CG10320 Complex I-B12 in Drosophila melanogaster

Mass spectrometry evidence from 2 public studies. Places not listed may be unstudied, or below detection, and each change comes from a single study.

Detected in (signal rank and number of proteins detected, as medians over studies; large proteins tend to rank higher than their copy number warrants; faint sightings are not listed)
* whole body	#690 of 3100 (1 study)
* female reproductive tract	#750 of 1700 (1 study)
* male accessory gland	#760 of 1500 (1 study)